**Lysine ubiquitination sites in Xanthophyllomyces dendrorhous (Phaffia rhodozyma) with the PTR1 E3 ligase gene disrupted**

The red yeast Xanthophyllomyces dendrorhous (Phaffia rhodozyma) makes the carotenoid astaxanthin. Here the gene for PTR1, an evolutionarily conserved E3 ubiquitin ligase, was disrupted in strain CBS 6938, and cells were harvested from 12 h cultures alongside the unmodified parent strain. Tryptic peptides carrying the di-glycine remnant that ubiquitin leaves on a modified lysine were enriched with an antibody, so each row is a single ubiquitinated lysine rather than a whole protein. E3 ligases choose which proteins get ubiquitin, so sites that lose the mark when the ligase is missing are candidate direct substrates.

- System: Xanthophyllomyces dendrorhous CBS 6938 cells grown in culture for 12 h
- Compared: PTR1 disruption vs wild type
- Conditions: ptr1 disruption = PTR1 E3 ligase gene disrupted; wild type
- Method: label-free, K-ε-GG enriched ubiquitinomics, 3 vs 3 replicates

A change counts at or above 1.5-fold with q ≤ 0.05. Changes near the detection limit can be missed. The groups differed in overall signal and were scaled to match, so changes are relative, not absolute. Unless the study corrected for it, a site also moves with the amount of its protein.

Of 842 ubiquitination sites tested, 63 were higher and 66 lower in “ptr1 disruption” than in “wild type”.

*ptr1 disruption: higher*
gene or accession	residue	name	fold change	consistent replicates	q
A0A0F7SEZ5	K54	Ribosomal protein L15	23×	3/3	0.04
A0A0F7SFI7	K205	40s ribosomal protein s3	7.9×	3/3	0.01
A0A0F7SY79	K569	Glycosyltransferase family 2 protein	5.8×	3/3	0.004
A0A0F7SFI7	K206	40s ribosomal protein s3	4.9×	3/3	0.002
RPS1	K33	40S ribosomal protein S1	4.7×	3/3	0.008
A0A0F7SGR1	K1432	Translation initiation factor 4F, ribosome/mRNA-bridging subunit (EIF-4G)	4.7×	3/3	0.004
A0A0F7ST33	K332	C-4 methyl sterol oxidase	4.5×	3/3	0.005
A0A0F7SFI7	K79	40s ribosomal protein s3	4.4×	3/3	0.004
A0A0F7SPL0	K122	Abc transporter	4.3×	3/3	0.01
A0A0F7SIP2	K27	40s ribosomal protein s13	4.1×	2/2	0.02
A0A0F7SWC9	K157	40s ribosomal protein s11	4×	3/3	0.008
A0A0F7SFI7	K82	40s ribosomal protein s3	3.8×	3/3	0.02
A0A0F7SEZ5	K13	Ribosomal protein L15	3.8×	2/2	0.02
A0A0F7SW97	K162	40S ribosomal protein S7	3.7×	2/2	0.01
A0A0F7SN08	K120	40s ribosomal protein s9	3.6×	3/3	0.008
A0A0F7SRP7	K28	60s ribosomal protein l37a	3.5×	3/3	0.004
A0A0F7SWC9	K180	40s ribosomal protein s11	3.5×	3/3	0.009
A0A0F7SLF2	K161	60s ribosomal protein l4 l1 l2	3.4×	3/3	0.02
rps2	K36	40s ribosomal protein s2	3.4×	3/3	0.005
A0A0F7SL53	K2120	Acetyl CoA carboxylase	3.2×	3/3	0.03
A0A0F7SIM7	K135	40S ribosomal protein S8	3.2×	3/3	0.02
A0A0F7SME8	K113	Mitochondrial outer membrane protein OM14 C-terminal domain-containing protein	3.2×	3/3	0.01
A0A0F7SJP3	K36	60s ribosomal protein l2 l8	3.2×	3/3	0.009
A0A0F7SSD0	K192	60s ribosomal protein l3	3.1×	3/3	0.009
A0A0F7SSD0	K249	60s ribosomal protein l3	3.1×	3/3	0.009
A0A0F7SFI7	K94	40s ribosomal protein s3	3.1×	3/3	0.01
A0A0F7SUM4	K66	40S ribosomal protein S4	3×	3/3	0.01
A0A0F7SN08	K154	40s ribosomal protein s9	3×	3/3	0.02
A0A0F7SSU6	K956	Plasma membrane ATPase	3×	3/3	0.03
A0A0F7SYR7	K19	60s ribosomal protein l10	3×	3/3	0.01
A0A0F7SSD0	K326	60s ribosomal protein l3	2.8×	2/2	0.02
A0A0F7SP60	K3	40S ribosomal protein S30	2.7×	3/3	0.02
rps2	K40	40s ribosomal protein s2	2.7×	3/3	0.01
A0A0F7SHI2	K6	Tpt-domain-containing protein	2.6×	3/3	0.01
A0A0F7SPL0	K863	Abc transporter	2.6×	3/3	0.01
rps2	K126	40s ribosomal protein s2	2.6×	2/2	0.04
A0A0F7SR76	K289	Cytochrome P450 CYP4/CYP19/CYP26 subfamilies	2.6×	3/3	0.02
rps2	K168	40s ribosomal protein s2	2.5×	3/3	0.03
A0A0F7SY02	K431	Serine threonine protein kinase	2.5×	3/3	0.04
A0A0F7SJ26	K76	60s ribosomal protein l30	2.5×	2/2	0.05
A0A0F7SGR3	K315	Stomatin family protein	2.5×	3/3	0.02
rps2	K58	40s ribosomal protein s2	2.5×	3/3	0.04
A0A0F7SW97	K153	40S ribosomal protein S7	2.5×	3/3	0.03
RPS1	K62	40S ribosomal protein S1	2.4×	3/3	0.02
A0A0F7SRC9	K25	Probable phosphate transport protein mir1	2.4×	3/3	0.01
A0A0F7SK38	K89	40s ribosomal protein s23	2.4×	3/3	0.01
A0A0F7SFI7	K194	40s ribosomal protein s3	2.4×	2/2	0.04
A0A0F7SSD0	K358	60s ribosomal protein l3	2.4×	3/3	0.04
A0A0F7SFI7	K201	40s ribosomal protein s3	2.3×	3/3	0.03
A0A0F7SFI7	K218	40s ribosomal protein s3	2.3×	3/3	0.04
rps2	K164	40s ribosomal protein s2	2.3×	3/3	0.02
A0A0F7SSD0	K365	60s ribosomal protein l3	2.2×	3/3	0.04
A0A0F7SSC6	K50	60s ribosomal protein l21	2.2×	3/3	0.03
A0A0F7SEZ5	K83	Ribosomal protein L15	2.1×	3/3	0.04
rps2	K95	40s ribosomal protein s2	2.1×	3/3	0.03
A0A0F7SJB0	K407	Asparagine synthase (Glutamine-hydrolyzing)	2×	3/3	0.04
A0A0F7SG67	K127	Centromere microtubule binding protein cbf5	2×	3/3	0.05
A0A0F7SK38	K83	40s ribosomal protein s23	2×	3/3	0.05
A0A0F7SJ29	K403	Nucleolar GTPase/ATPase p130	2×	3/3	0.05
A0A0F7SPV3	K8	Synaptic vesicle transporter SVOP and related transporters (Major facilitator superfamily)	2×	3/3	0.04
A0A0F7SVL9	K327	Oxysterol-binding protein	1.8×	3/3	0.04
A0A0F7SXV6	K226	Heat shock protein 70	1.8×	3/3	0.03
A0A0F7SEP5	K398	Uncharacterized protein	1.6×	3/3	0.04

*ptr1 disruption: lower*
gene or accession	residue	description	fold change	consistent replicates	q
A0A0F7SU67	K199	Uncharacterized protein	17×	2/2	0.002
A0A0F7ST77	K568	UspA	7.6×	3/3	0.002
A0A0F7ST73	K27	Mfs general substrate transporter	5.8×	2/2	0.005
A0A0F7SU67	K173	Uncharacterized protein	5.7×	2/2	0.009
A0A0F7SJ42	K107	Sugar transporter	5.5×	3/3	0.02
A0A0F7SFH0	K111	Uncharacterized protein	5.1×	3/3	0.002
A0A0F7SL00	K550	Amino acid transporter	4.8×	2/2	0.01
A0A0F7ST99	K531	Mfs monosaccharide transporter	4.7×	3/3	0.009
A0A0F7ST99	K529	Mfs monosaccharide transporter	4.4×	3/3	0.009
A0A0F7SQ91	K10	Amino acid permease	4.3×	3/3	0.004
A0A0F7SGX7	K519	Sugar transporter	4×	2/2	0.01
A0A0F7SZ40	K536	Permease of the major facilitator superfamily	3.9×	2/2	0.02
A0A0F7SRR6	K523	Hexose transport-related protein	3.8×	2/2	0.02
A0A0F7SGX4	K14	Amino-acid permease inda1	3.7×	3/3	0.009
A0A0F7SWM0	K314	Phenylalanine-trna ligase	3.6×	2/2	0.03
A0A0F7SSD0	K202	60s ribosomal protein l3	3.5×	3/3	0.008
A0A0F7SGH5	K127	60S ribosomal protein L28	3.5×	3/3	0.008
A0A0F7SY71	K135	60s ribosomal protein l28	3.2×	3/3	0.03
A0A0F7SS15	K12	Dicarboxylic amino acid permease	3.2×	2/2	0.01
A0A0F7SGH5	K49	60S ribosomal protein L28	3.2×	2/2	0.03
A0A0F7SF06	K149	C-3 dehydrogenase	3.1×	2/2	0.03
A0A0F7SLI2	K19	Cysteine proteinase 1, mitochondrial	3.1×	2/2	0.02
A0A0F7SI55	K1473	Tfiid and saga subunit	3×	2/2	0.01
A0A0F7SML0	K468	Uncharacterized protein	3×	3/3	0.03
A0A0F7SL00	K5	Amino acid transporter	3×	3/3	0.008
A0A0F7SFX8	K556	Protein interacting with poly(A)-binding protein	3×	2/2	0.02
A0A0F7SEL1	K24	Uncharacterized protein	2.9×	3/3	0.01
A0A0F7SI44	K1086	Ph domain protein	2.9×	3/3	0.01
A0A0F7STA5	K202	cAMP-dependent protein kinase regulatory subunit	2.8×	3/3	0.01
A0A0F7SRS5	K55	Purine-cytosine permease	2.8×	3/3	0.03
A0A0F7SUB6	K70	60s ribosomal protein l32	2.7×	3/3	0.01
A0A0F7ST05	K608	Heat shock protein 70	2.7×	3/3	0.02
A0A0F7SUL7	K265	Aromatic amino acid aminotransferase and related proteins	2.6×	3/3	0.05
A0A0F7SJ57	K426	Oxysterol-binding protein	2.6×	2/2	0.04
A0A0F7SSP6	K735	Arrestin C-terminal-like domain-containing protein	2.6×	2/2	0.03
A0A0F7SJ74	K164	Proliferating cell nuclear antigen	2.5×	3/3	0.01
A0A0F7SW14	K366	DUF1212-domain-containing protein	2.5×	2/2	0.04
A0A0F7SSB7	K732	Src homology-3 domain	2.5×	3/3	0.04
A0A0F7STY0	K565	Uncharacterized conserved protein	2.5×	3/3	0.02
A0A0F7SKS7	K22	Uncharacterized protein	2.5×	2/2	0.02
A0A0F7SS99	K60	Uncharacterized protein	2.5×	3/3	0.02
A0A0F7SF07	K28	Uncharacterized protein	2.5×	3/3	0.02
A0A0F7SL21	K270	14-3-3 protein	2.4×	3/3	0.03
A0A0F7SXP9	K42	Amino acid transporters	2.4×	3/3	0.02
A0A0F7SUZ4	K424	Cytosolic sorting protein GGA2/TOM1	2.3×	3/3	0.05
A0A0F7SIS4	K6	Carboxypeptidase s	2.3×	3/3	0.03
A0A0F7ST77	K749	UspA	2.3×	3/3	0.03
A0A0F7SUB6	K116	60s ribosomal protein l32	2.3×	3/3	0.02
A0A0F7SJL9	K9	40s ribosomal protein s20	2.3×	3/3	0.02
A0A0F7SY71	K125	60s ribosomal protein l28	2.3×	3/3	0.02
A0A0F7SLI9	K187	Equilibrative nucleoside transporter protein	2.3×	3/3	0.05
A0A0F7SKQ3	K144	Ras family protein	2.2×	2/2	0.03
A0A0F7SH11	K578	60S ribosomal protein L29	2.2×	3/3	0.05
MLS1	K6	Malate synthase	2.2×	3/3	0.02
A0A0F7SGU8	K108	Uncharacterized protein	2.1×	3/3	0.04
A0A0F7SQC2	K384	DUF4203 domain-containing protein	2.1×	3/3	0.02
A0A0F7SLD4	K56	60S ribosomal protein L36	2.1×	3/3	0.04
A0A0F7SUW9	K58	Dead-domain-containing protein	2.1×	3/3	0.03
A0A0F7SHC9	K90	Allergen	2×	3/3	0.02
A0A0F7SQE1	K107	Transaldolase	2×	2/2	0.05
A0A0F7SG43	K204	Cytosolic sorting protein GGA2/TOM1	2×	3/3	0.04
A0A0F7SKV1	K586	G protein-coupled receptor, rhodopsin-like	2×	3/3	0.05
A0A0F7SRX5	K84	Predicted UDP-galactose transporter	1.9×	3/3	0.03
A0A0F7SQV1	K597	Heat shock protein hss1	1.9×	3/3	0.05
A0A0F7SMB3	K70	Uncharacterized protein	1.9×	3/3	0.05
A0A0F7SLI9	K10	Equilibrative nucleoside transporter protein	1.7×	3/3	0.03

Many of the sites with less ubiquitin in the disrupted strain sit on plasma-membrane transporters, including sugar and hexose transporters, major facilitator superfamily permeases and several amino acid permeases. Ubiquitination of such permeases commonly marks them for endocytosis and degradation. Sites on ribosomal proteins, especially 40S subunit proteins such as S3, mostly rise. Site intensities were not corrected for the amount of each protein, so some changes may reflect protein abundance rather than the share of the protein that is modified.